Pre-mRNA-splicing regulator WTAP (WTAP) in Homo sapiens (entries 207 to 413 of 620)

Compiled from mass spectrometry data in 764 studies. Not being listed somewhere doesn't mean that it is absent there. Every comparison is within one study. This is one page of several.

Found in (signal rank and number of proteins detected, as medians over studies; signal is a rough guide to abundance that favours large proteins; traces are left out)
* KG-1 cells — #2500 of 6000 (1 study)
* OCI-AML3 cells — #2300 of 5200 (2 studies, 2100 to 2600)
* PLB-985 cells — #2500 of 5900 (1 study)
* EOL-1 cells — #2500 of 5900 (1 study)
* LNCaP AI cells — #2700 of 6700 (1 study)
* Mono-Mac-6 cells — #2500 of 6000 (1 study)
* AML cells — #2500 of 5800 (4 studies, 2200 to 2700)
* peripheral blood leukocytes — #2100 of 4100 (1 study)
* VCaP cells — #2600 of 6300 (2 studies, 2300 to 2900)
* A549-ACE2 cells — #2400 of 5100 (3 studies, 1600 to 2500)
* Panc 10.05 cells — #2400 of 5500 (1 study)
* KYSE-270 cells — #3000 of 8300 (1 study)
* astrocytes (Homo sapiens with Severe acute respiratory syndrome coronavirus 2) — #2500 of 5600 (1 study)
* PEER cells — #1900 of 3400 (1 study)
* HEL cells — #2400 of 5500 (1 study)
* HMy2.C1R cells — #2900 of 7700 (1 study)
* pericytes — #2700 of 6500 (1 study)
* THP-1 cells — #2400 of 5500 (14 studies, middle half 2100 to 2600)
* HGEK-16 gingival keratinocytes (Homo sapiens with Aggregatibacter aphrophilus) — #1900 of 3300 (1 study)
* lymphoblastoid cells — #2000 of 3600 (2 studies, 1700 to 2300)
* Huh7 cells (Homo sapiens with SARS coronavirus) — #2700 of 6500 (1 study)
* HGEK-16 gingival keratinocytes — #1800 of 3100 (1 study)
* DLD-1 cells — #2200 of 4200 (6 studies, 1000 to 3400)
* SKOV3-IP1 cells — #2600 of 6300 (1 study)
* MOLT-16 cells — #1900 of 3400 (1 study)
* iPSC-derived cardiac cells — #2800 of 6800 (1 study)
* HFFF2 cells — #2700 of 6700 (1 study)
* iPS cells — #2800 of 7100 (2 studies, 2200 to 3500)
* HFFF-TERT fibroblasts (Homo sapiens with Human betaherpesvirus 5) — #2800 of 7000 (2 studies, 2700 to 2900)
* chronic lymphocytic leukemia cells — #2100 of 4000 (2 studies, 2000 to 2200)
* pancreatic cancer cell lines — #2000 of 3500 (1 study)
* NB4 cells — #2400 of 4900 (2 studies, 2200 to 2500)
* kidney tubules — #2400 of 5000 (1 study)
* EA.hy926 cells — #3000 of 7900 (2 studies, 2700 to 3300)
* HL-60 cells — #2500 of 5500 (4 studies, 1400 to 3000)
* MCF10A cells — #2900 of 7300 (4 studies, 2400 to 4400)
* memory T cells — #2500 of 5500 (1 study)
* diffuse intrinsic pontine glioma cells — #1700 of 2600 (1 study)
* OCI-AML5 cells — #2600 of 5900 (1 study)
* PANC-1 cells — #2900 of 7200 (4 studies, 2200 to 3300)
* A549 cells (Homo sapiens with Severe acute respiratory syndrome coronavirus 2) — #2600 of 6000 (2 studies, 2400 to 2800)
* giant cell tumor of bone cells — #2800 of 7000 (1 study)
* HFFF-TERT fibroblasts — #2800 of 6900 (2 studies, 2700 to 2900)
* naive T cells — #2500 of 5400 (1 study)
* MCF7 and T47D cells — #2900 of 7400 (1 study)
* MRC-5 cells (Homo sapiens with Simian adenovirus Y25 with Severe acute respiratory syndrome coronavirus 2) — #2600 of 5900 (1 study)
* dermal fibroblasts — #2600 of 5800 (4 studies, 1300 to 5400)
* glioblastoma stem cells — #1700 of 2500 (1 study)
* HGEK-16 gingival keratinocytes (Homo sapiens with Aggregatibacter actinomycetemcomitans) — #2000 of 3300 (1 study)
* hESC-derived organoids — #2900 of 7200 (1 study)
* thymus — #1900 of 3100 (1 study)
* bone marrow plasma cells — #2400 of 4900 (2 studies, 2100 to 2700)
* A549-ACE2 cells (Homo sapiens with Severe acute respiratory syndrome-related coronavirus) — #2400 of 4800 (1 study)
* SW1463 cells — #3200 of 8600 (1 study)
* LS180 cells — #3600 of 11000 (1 study)
* OV231 cells — #2900 of 7200 (1 study)
* A375 cells — #2700 of 6000 (12 studies, middle half 1800 to 2900)
* kidney organoids — #2000 of 3500 (1 study)
* Calu-3 cells (Homo sapiens with Severe acute respiratory syndrome coronavirus 2) — #3000 of 7400 (3 studies, 2600 to 3500)
* iPSC-derived dopaminergic neurons — #3200 of 8800 (1 study)
* DKFZ-BT66 cells — #2600 of 5700 (1 study)
* dermal microvascular endothelial cells — #2800 of 6700 (2 studies, 2700 to 2900)
* KG-1a cells — #2700 of 6000 (1 study)
* THP-1 macrophages — #2600 of 5500 (6 studies, 330 to 3600)
* LNCaP cells — #2700 of 6300 (5 studies, 2300 to 3800)
* Huh7 cells — #3000 of 7500 (8 studies, middle half 2600 to 3300)
* HD-MB03 cells — #2300 of 4300 (2 studies, 2200 to 2400)
* HFFF-TERT fibroblasts (Homo sapiens with Vaccinia virus) — #2900 of 6900 (2 studies, 2600 to 3100)
* HGEK-16 gingival keratinocytes (Homo sapiens with Aggregatibacter aphrophilus with Aggregatibacter actinomycetemcomitans) — #2000 of 3300 (1 study)
* UT-7 cells — #2700 of 5900 (1 study)
* KM12 cells — #2900 of 6700 (1 study)
* MEG-01 cells — #3000 of 7300 (2 studies, 2600 to 3300)
* SCC-25 cells — #2000 of 3300 (1 study)
* KM12SM cells — #2900 of 6700 (1 study)
* induced neurons — #3100 of 7600 (3 studies, 2500 to 3500)
* osteosarcoma cells — #3000 of 7100 (1 study)
* MCF-7 cells — #2900 of 7000 (14 studies, middle half 2500 to 3600)
* LOUCY cells — #2100 of 3600 (1 study)
* MDA-MB-468 cells — #3300 of 8800 (2 studies, 2800 to 3700)
* EBC-1 cells — #2500 of 5000 (2 studies, 1100 to 3900)
* SK-MEL-239 cells — #2400 of 4700 (1 study)
* SD-1 cells — #2700 of 5700 (1 study)
* skeletal muscle myotubes — #2100 of 3600 (1 study)
* SW480 and SW620 cells — #2100 of 3700 (1 study)
* MRC-5 cells — #2700 of 5900 (1 study)
* SK-N-SH cells (Homo sapiens with Severe acute respiratory syndrome coronavirus 2) — #2400 of 4600 (1 study)
* A431/CCKBR cells — #2100 of 3500 (1 study)
* MDA-MB-231 cells — #2700 of 5700 (22 studies, middle half 2400 to 2800)
* tumor — #2800 of 6200 (1 study)
* T24 cells — #3100 of 7700 (2 studies, 2000 to 4200)
* COR-L24 cells — #3300 of 8500 (1 study)
* synovial membrane — #3000 of 7000 (1 study)
* SW1990 cells — #3000 of 7000 (1 study)
* stem cell-derived islets — #2500 of 4700 (1 study)
* CD34+ bone marrow cells — #2300 of 4100 (1 study)
* Calu-3 cells — #3100 of 7400 (2 studies, 3000 to 3200)
* frontal lobe — #2000 of 3000 (1 study)
* RKO cells — #2900 of 6500 (6 studies, 2000 to 3300)
* pancreatic cancer cells — #2800 of 6300 (3 studies, 1700 to 4000)
* A549 cells — #3000 of 7100 (18 studies, middle half 2700 to 3400)
* hTERT RPE-1 cells — #3200 of 7800 (2 studies, 2700 to 3700)
* cortical organoids — #2500 of 4900 (3 studies, 2200 to 3500)
* HepG2 cells — #3000 of 7000 (16 studies, middle half 2500 to 3600)
* mesenchymal stem cells — #3000 of 6900 (2 studies, 2700 to 3300)
* A2780 cells — #3200 of 7600 (2 studies, 2800 to 3500)
* PC-3 cells — #3000 of 7000 (6 studies, 2500 to 4300)
* OVCAR-8 cells — #2900 of 6300 (2 studies, 2700 to 3200)
* prostate cancer organoids — #3100 of 7100 (1 study)
* MM6 cells — #2800 of 5900 (1 study)
* Hep3B2.1-7 cells — #3000 of 6600 (1 study)
* SaOS-2 cells — #2700 of 5400 (2 studies, 1700 to 3700)
* myotubes — #2600 of 4800 (1 study)
* SNU-423 cells — #3000 of 6600 (1 study)
* brain organoids (Homo sapiens with Oropouche virus) — #2700 of 5200 (1 study)
* OVCAR-3 cells — #3500 of 8700 (2 studies, 3400 to 3600)
* monocyte-derived macrophages — #2800 of 5800 (3 studies, 2300 to 3600)
* LPS141 cells — #3000 of 6600 (1 study)
* RS4;11 cells — #2800 of 5800 (1 study)
* ECRF24 cells — #2100 of 3300 (1 study)
* cultured cancer cells — #3400 of 8300 (1 study)
* LUHMES cells — #2600 of 4700 (2 studies, 2200 to 3000)
* PL-21 cells — #2900 of 5700 (1 study)
* SIG-M5 cells — #2900 of 5800 (1 study)
* lentoid bodies — #3500 of 8700 (1 study)
* SKM-1 cells — #2900 of 6000 (1 study)
* HUVEC-CS cells — #2900 of 5900 (1 study)
* 451Lu cells — #2400 of 4000 (1 study)
* ME-1 cells — #2900 of 5800 (1 study)
* 2-cell embryo — #3000 of 6100 (1 study)
* urothelial tumor cells — #2300 of 3700 (1 study)
* PEO1 cells — #3000 of 6300 (1 study)
* colon organoids — #3300 of 7500 (1 study)
* SiHa cells (Homo sapiens with Human papillomavirus type 16) — #2400 of 3900 (1 study)
* HBEC3-KT cells — #2600 of 4600 (1 study)
* SUM159PT cells — #3000 of 6000 (4 studies, 1200 to 3500)
* PSN1 cells — #3600 of 8900 (1 study)
* BLM cells — #3400 of 7700 (1 study)
* Huh7 cells (Homo sapiens with MERS coronavirus) — #3200 of 6900 (1 study)
* CD3+ T cells — #2200 of 3100 (1 study)
* Huh7 xenograft tumor (Homo sapiens with Mus musculus) — #2600 of 4400 (1 study)
* HT-29 cells — #3500 of 8300 (4 studies, 1900 to 3900)
* JHOC-5 cells — #3200 of 6900 (2 studies, 2900 to 3500)
* CD8+ CAR-T cells — #3100 of 6400 (1 study)
* CD4+CCR6+ T cells — #2800 of 5000 (1 study)
* iPSC-derived podocytes — #2300 of 3400 (1 study)
* GSC456 glioblastoma stem cells — #3300 of 7000 (1 study)
* MEL202 R625G-DEG cells — #3500 of 7900 (1 study)
* Caki-1 cells — #2300 of 3400 (1 study)
* IMR-32 cells — #2200 of 3200 (1 study)
* GAMG cells — #3300 of 7000 (2 studies, 3100 to 3500)
* trophectoderm-like cells — #3700 of 8600 (1 study)
* lung — #3700 of 8800 (3 studies, 3300 to 4700)
* mature monocyte-derived dendritic cells — #2400 of 3800 (1 study)
* Hs 578T cells — #3000 of 5600 (2 studies, 2400 to 3500)
* U251 cells — #3200 of 6600 (2 studies, 2800 to 3600)
* iPSC-derived cardiomyocyte differentiation culture — #2600 of 4400 (1 study)
* bone marrow mesenchymal stem cells — #3300 of 7100 (1 study)
* SK-MEL-147 cells — #3600 of 8000 (1 study)
* Caki-2 cells — #2300 of 3300 (1 study)
* MM.1S cells — #3100 of 5900 (7 studies, 2600 to 3700)
* skin fibroblasts — #2800 of 4900 (4 studies, 2300 to 4900)
* HUVEC — #3500 of 7500 (4 studies, 2100 to 4400)
* HT-1080 cells — #2800 of 5000 (5 studies, 230 to 3100)
* IMR-90 cells — #3500 of 7500 (1 study)
* lung adenocarcinoma cells — #3400 of 7100 (2 studies, 2100 to 4700)
* A-498 cells — #3500 of 7400 (1 study)
* MFM223 and MDA-MB-231 cells — #3400 of 6900 (1 study)
* colon — #3100 of 5800 (2 studies, 1900 to 4300)
* astrocytes — #3000 of 5600 (1 study)
* SK-N-BE(2)-C cells — #2800 of 4700 (1 study)
* ML-2 cells — #3100 of 5800 (1 study)
* Caco-2 cells (Homo sapiens with Severe acute respiratory syndrome coronavirus 2) — #2900 of 5200 (3 studies, 2900 to 3300)
* breast tumor — #2800 of 4700 (4 studies, 2300 to 3400)
* NT2-D1 cells — #2900 of 5000 (1 study)
* dermal lymphatic endothelial cells — #2800 of 4600 (1 study)
* NCI-H2030 cells — #3200 of 6200 (1 study)
* NBL-S cells — #2600 of 3900 (1 study)
* monocyte-derived mature dendritic cells (Homo sapiens with Human alphaherpesvirus 1) — #2500 of 3900 (1 study)
* RPMI-8226 cells — #3200 of 6200 (2 studies, 2400 to 4000)
* KM12C cells — #3400 of 6800 (1 study)
* RPTEC/TERT1 cells — #2600 of 4000 (1 study)
* induced regulatory T cells — #2400 of 3500 (1 study)
* exocrine pancreas — #3400 of 6700 (1 study)
* SK-MEL-28 cells — #4300 of 11000 (1 study)
* articular chondrocytes — #3500 of 7200 (1 study)
* iPSC-derived microglia — #3300 of 6500 (1 study)
* kidney tubular epithelial cells — #4000 of 9200 (1 study)
* SK-MEL-2 cells — #3400 of 6600 (1 study)
* jejunal enteroids — #3400 of 6700 (1 study)
* cancer-associated fibroblasts — #3400 of 6700 (2 studies, 2800 to 4000)
* trophoblast stem cells — #3000 of 5200 (2 studies, 2600 to 3400)
* BJ-5ta cells — #3300 of 6400 (1 study)
* glioma stem cells — #3900 of 8500 (2 studies, 3300 to 4400)
* SCaBER cells — #3100 of 5400 (1 study)
* DU145 cells — #3300 of 6200 (2 studies, 3100 to 3500)
* A1847 cells — #2800 of 4400 (1 study)
* endothelial cells — #2800 of 4300 (1 study)
* NCI-H1975 cells — #3800 of 7900 (1 study)
* cholangiocytes — #3700 of 7500 (1 study)
* HaCaT cells — #3900 of 8400 (3 studies, 2000 to 4800)
* brain microvascular endothelial cells — #3500 of 6500 (2 studies, 3300 to 3600)
* liver spheroids — #3300 of 5900 (1 study)
* blood neutrophils — #3100 of 5000 (1 study)
* THP-1 cells (Homo sapiens with Semliki Forest virus) — #3100 of 4900 (1 study)
* lung microvascular endothelial cells — #3000 of 4600 (1 study)
* H441 cells — #3900 of 7700 (2 studies, 3600 to 4100)
* granulosa cells — #3100 of 5200 (2 studies, 3100 to 3200)